Gorasp2 Golgi reassembly-stacking protein 2, Mus musculus (entries 1 to 205 of 410)

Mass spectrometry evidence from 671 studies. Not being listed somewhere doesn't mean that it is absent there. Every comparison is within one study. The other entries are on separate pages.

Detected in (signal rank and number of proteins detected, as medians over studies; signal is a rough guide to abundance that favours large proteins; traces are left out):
sublingual gland  #260 of 3900 (1 study)
Paneth cells  #410 of 4600 (1 study)
Paneth cells (Mus musculus with Salmonella enterica)  #410 of 4600 (1 study)
round spermatids  #550 of 6100 (2 studies, 540 to 550)
lacrimal gland  #270 of 1500 (1 study)
pancreatic islets  #520 of 5500 (7 studies, 170 to 690)
skin fibroblasts  #520 of 5400 (1 study)
submandibular gland  #440 of 3900 (1 study)
calvarial osteoblasts  #500 of 4800 (1 study)
bone marrow inflammatory monocytes  #700 of 6700 (1 study)
lung fibroblasts  #760 of 7100 (1 study)
prostate  #540 of 3100 (2 studies, 510 to 560)
neural retina  #780 of 6200 (2 studies, 760 to 800)
pancreatic beta cells  #510 of 2700 (2 studies, 380 to 640)
orthotopic ovarian tumor  #300 of 930 (1 study)
renal proximal tubule cells  #450 of 2000 (1 study)
dentate gyrus granule cell layer  #620 of 3700 (1 study)
hippocampal CA pyramidal cell layer  #620 of 3800 (1 study)
pancreas  #760 of 4800 (4 studies, 320 to 890)
spinal cord stem cell cultures  #780 of 4900 (1 study)
pancreatic cancer cells  #930 of 7100 (1 study)
gonadal white adipocytes  #970 of 7600 (1 study)
C2C12 cells  #870 of 6100 (2 studies, 860 to 880)
mast cells  #920 of 6600 (1 study)
pancreatic cancer organoids  #820 of 5100 (1 study)
intestinal epithelial cells  #1000 of 7300 (1 study)
cardiac endothelial cells  #550 of 2100 (1 study)
pericytes  #870 of 5000 (1 study)
primary neurons  #1200 of 9200 (1 study)
liver-recruited macrophages  #870 of 4600 (1 study)
cardiac outflow tract  #1000 of 6200 (1 study)
dorsal root ganglion  #1200 of 7900 (3 studies, 1000 to 1400)
Neuro-2a cells  #1100 of 6900 (3 studies, 1100 to 2100)
kidney medullary cells  #890 of 4200 (1 study)
small cell lung cancer cells  #1000 of 5700 (1 study)
mini-oocytes  #1100 of 6000 (1 study)
pancreatic epithelial cells  #1000 of 5400 (1 study)
aortic arch  #580 of 1700 (1 study)
small intestine  #1200 of 6900 (1 study)
peritoneal macrophages  #1200 of 6800 (1 study)
intestine  #1300 of 7600 (3 studies, 1100 to 1300)
hepatoma cells  #1400 of 8600 (1 study)
oocytes and preimplantation embryos  #760 of 2600 (1 study)
bEnd.3 cells  #1100 of 5300 (2 studies, 940 to 1200)
IMG microglial cells  #1300 of 7700 (2 studies, 990 to 1700)
thoracic aorta  #1400 of 7900 (1 study)
embryonic fibroblasts  #1100 of 5000 (25 studies, middle half 950 to 1600)
kidney abscess (Mus musculus with Staphylococcus aureus)  #720 of 2100 (1 study)
neural stem cells  #1000 of 4000 (3 studies, 910 to 1400)
primary hepatocytes  #1100 of 4900 (2 studies, 300 to 2000)
stomach  #1400 of 8000 (2 studies, 1300 to 1500)
hepatocytes  #1300 of 6600 (3 studies, 190 to 1800)
brain endothelial cells  #1100 of 4300 (5 studies, 980 to 1900)
Pfa1 embryonic fibroblasts  #870 of 2800 (1 study)
dentate gyrus  #1100 of 4700 (1 study)
proximal colon  #1300 of 5900 (1 study)
γδT17 cells  #1300 of 6100 (1 study)
full-grown oocytes  #950 of 3200 (2 studies, 810 to 1100)
cortical thymic epithelial cells  #910 of 2900 (1 study)
posterior presomitic mesoderm  #1400 of 7400 (1 study)
liver sinusoidal endothelial cells  #1400 of 6500 (1 study)
TtT/GF cells  #750 of 2000 (1 study)
testis  #1200 of 5200 (9 studies, middle half 1000 to 1500)
intestinal organoids  #1200 of 4600 (3 studies, 1000 to 1700)
paw skin  #1500 of 6900 (2 studies, 1300 to 1700)
activated B cells  #1600 of 7800 (2 studies, 1300 to 1800)
mIMCD-3 cells  #1300 of 5100 (2 studies, 620 to 1900)
left atrium  #1300 of 5500 (1 study)
gastric epithelial cells  #1200 of 4400 (1 study)
fibroblasts  #1400 of 6400 (2 studies)
iKras PDAC cells  #1300 of 5100 (1 study)
spinal cord neural stem cells  #1300 of 5400 (1 study)
cultured microglia  #1500 of 7000 (1 study)
leukemia stem cells  #1400 of 6100 (2 studies, 1100 to 1700)
anterior presomitic mesoderm  #1600 of 7500 (1 study)
Renca cells  #550 of 920 (1 study)
colon  #1100 of 3700 (10 studies, middle half 960 to 1300)
neuroblastoma tumor  #1700 of 8200 (2 studies, 1200 to 2100)
Th17 cells  #1200 of 4600 (2 studies, 1100 to 1400)
tendon  #1100 of 3600 (1 study)
epididymal white adipose tissue  #1400 of 5500 (4 studies, 990 to 1400)
Hoxb8-derived macrophages  #1200 of 4300 (1 study)
colon epithelial cells  #1300 of 4700 (5 studies, 540 to 3300)
cultured hippocampal neurons  #1200 of 4400 (1 study)
right atrium  #1400 of 5500 (1 study)
8-cell embryo  #910 of 2400 (3 studies, 710 to 1700)
4-cell embryo  #850 of 2000 (3 studies, 610 to 1500)
muscle stem cells  #1400 of 5900 (2 studies, 1400 to 1500)
morula  #1100 of 3300 (3 studies, 780 to 1700)
3T3-L1 adipocytes  #1000 of 3000 (1 study)
lineage-negative bone marrow cells  #1200 of 4000 (1 study)
retina  #1100 of 3100 (13 studies, middle half 930 to 1800)
distal colon  #1500 of 6000 (1 study)
cancer-associated fibroblasts  #1500 of 5500 (1 study)
embryonic cerebral cortex  #1500 of 6200 (2 studies, 1400 to 1700)
somites  #1700 of 7500 (1 study)
oocytes  #1100 of 2800 (6 studies, 860 to 1800)
KP-1 cells  #1200 of 3600 (1 study)
GT1-7 cells  #1200 of 3700 (1 study)
pancreatic ductal adenocarcinoma xenograft (Homo sapiens with Mus musculus)  #1100 of 2800 (1 study)
C2C12 myoblasts  #830 of 1700 (1 study)
alveolar type 2 cells  #1200 of 3700 (1 study)
kidney cortex  #860 of 1800 (1 study)
cortex  #1500 of 5400 (2 studies, 820 to 2200)
cortical cultures (Mus musculus with Human alphaherpesvirus 1)  #1300 of 4100 (1 study)
Ba/F3 cells  #1400 of 4900 (3 studies, 1400 to 1800)
C2C12 myotubes  #1300 of 3700 (4 studies, 540 to 1600)
Pfa1 cells  #1300 of 4100 (1 study)
BV-2 cells  #1600 of 6100 (4 studies, 1100 to 2200)
skin  #1600 of 5500 (2 studies, 1400 to 1700)
MPC3 cells  #1100 of 2500 (1 study)
aorta  #1300 of 4000 (4 studies, 890 to 2400)
peritoneal exudate cells  #1500 of 4700 (1 study)
reprogrammed hepatocytes  #1300 of 3800 (1 study)
nucleus pulposus  #1400 of 4300 (1 study)
primary myoblasts  #1500 of 5000 (2 studies, 1100 to 1900)
astrocytes  #1800 of 6800 (2 studies, 1400 to 2200)
granulosa cells  #1200 of 3200 (1 study)
cortical neurons  #1500 of 5200 (8 studies, middle half 1300 to 1800)
cecum  #1400 of 4200 (1 study)
mammary tumor cells  #1100 of 2700 (1 study)
abscess interface (Mus musculus with Staphylococcus aureus)  #1000 of 2200 (1 study)
CD4+ T cells  #1800 of 7100 (7 studies, 1600 to 2600)
fetal liver HSPCs  #1300 of 3300 (1 study)
lymph node fibroblastic reticular cells  #1200 of 2800 (1 study)
liver  #1500 of 4800 (81 studies, middle half 1300 to 1800)
AML cells  #1700 of 5600 (1 study)
hypothalamus  #1700 of 6200 (6 studies, 1500 to 2000)
cortical cultures  #1400 of 4200 (1 study)
spleen  #1900 of 7500 (9 studies, middle half 1600 to 2300)
MutuDC cells  #1800 of 6400 (1 study)
kidney tubules  #1800 of 6100 (2 studies, 1700 to 1800)
2-cell embryo  #980 of 1800 (2 studies)
1-cell embryo  #1000 of 2000 (2 studies, 990 to 1100)
natural killer cells  #1600 of 4600 (1 study)
pluripotent stem cells  #1900 of 7000 (1 study)
KPK cells  #1400 of 3700 (1 study)
blood basophils  #1400 of 3700 (1 study)
bone marrow monocytes  #1500 of 4100 (1 study)
glomerular endothelial cells  #1500 of 4000 (1 study)
macrophages  #1700 of 5500 (2 studies, 1700 to 1800)
pelvis  #1800 of 6100 (1 study)
jejunum  #1700 of 5400 (3 studies, 1300 to 1900)
late 2-cell embryo  #1700 of 5200 (2 studies, 1600 to 1900)
splenic red pulp macrophages  #1900 of 6400 (1 study)
lung tumor  #1700 of 5000 (2 studies, 1500 to 1800)
liver endothelial cells  #1500 of 4100 (1 study)
bone marrow neutrophils  #1500 of 3800 (2 studies, 1200 to 1800)
B16 cells  #1800 of 5600 (1 study)
AML12 cells  #1500 of 4100 (3 studies, 1200 to 1700)
cytotoxic T cells  #1900 of 6600 (5 studies, 1400 to 2100)
cochlea  #860 of 1300 (1 study)
nucleus accumbens  #1800 of 5400 (1 study)
immortalized bone marrow-derived macrophages  #1700 of 5100 (3 studies, 1200 to 1800)
visceral adipose tissue  #1900 of 6300 (2 studies, 1700 to 2200)
bone marrow  #1800 of 5800 (2 studies, 1600 to 2100)
peritoneal mast cells  #1700 of 4700 (1 study)
NIH-3T3 cells  #1700 of 4900 (7 studies, 1200 to 2600)
bone marrow-derived dendritic cells  #1300 of 2900 (2 studies, 1200 to 1400)
LM3 cells  #1900 of 5800 (1 study)
bone marrow-derived dendritic cells (Mus musculus with Murine coronavirus)  #1200 of 2600 (1 study)
subcutaneous adipose tissue  #1900 of 6200 (2 studies, 1700 to 2200)
preosteoclasts  #1800 of 5600 (1 study)
ileum  #1900 of 6100 (1 study)
EpH4 cells  #1000 of 1800 (1 study)
T cells  #2000 of 6800 (2 studies, 1700 to 2400)
corpus callosum  #1800 of 5100 (2 studies, 1100 to 2400)
forearm bone  #2000 of 6400 (1 study)
cerebral cortex  #1900 of 5600 (12 studies, middle half 1600 to 2000)
spleen B cells  #1900 of 5900 (2 studies, 1600 to 2200)
cortical neurons (Mus musculus with West Nile virus)  #1700 of 4800 (1 study)
cerebellum  #1900 of 6000 (8 studies, middle half 1800 to 3300)
Th2 cells  #2100 of 7200 (2 studies, 1800 to 2400)
neural progenitor cells  #1700 of 4600 (2 studies, 1300 to 2100)
CLU177 cells  #1600 of 4100 (1 study)
MII oocytes  #1800 of 5200 (3 studies, 1100 to 2400)
sperm  #1700 of 4600 (2 studies, 960 to 2500)
Hoxb8 progenitor cells  #1700 of 4800 (1 study)
soleus muscle  #1700 of 4500 (6 studies, 1000 to 3200)
femur  #2000 of 6200 (1 study)
lung  #1900 of 5700 (17 studies, middle half 1400 to 2500)
lymph node T cells  #2100 of 7000 (1 study)
cortico-hippocampal neurons  #1600 of 3800 (1 study)
bone marrow-derived macrophages  #1700 of 4300 (12 studies, middle half 1500 to 2000)
late 1-cell embryo  #1900 of 5200 (2 studies, 1800 to 2000)
sciatic nerve  #2100 of 6400 (5 studies, 1100 to 2600)
Hepa 1-6 cells  #2000 of 6100 (2 studies, 710 to 3400)
hippocampus  #1800 of 4500 (34 studies, middle half 1500 to 2200)
cortical GFP-negative cells  #1600 of 3900 (2 studies, 1400 to 1900)
gastruloids  #1900 of 5000 (1 study)
heart left ventricle  #1800 of 4600 (2 studies, 1700 to 1900)
kidney  #1900 of 5200 (18 studies, middle half 1700 to 2200)
marginal zone B cells  #1800 of 4900 (1 study)
ovary  #2200 of 6900 (2 studies, 1500 to 2800)
thymus  #2300 of 7800 (3 studies, 1200 to 2600)
splenic marginal zone B cells  #1800 of 4900 (1 study)
RAW264.7 cells  #1800 of 4900 (5 studies, 580 to 2300)
head  #2000 of 5800 (1 study)
BMA3.1A7 cells  #2000 of 5500 (1 study)
CD8+ T cells  #2200 of 6500 (14 studies, middle half 1600 to 2400)
NCU10K cells  #1600 of 3600 (1 study)
diaphragm  #2100 of 6100 (1 study)
metaphase II oocytes  #1100 of 1600 (1 study)
spinal cord macrophages  #2500 of 8400 (1 study)
tenocytes  #2100 of 6200 (1 study)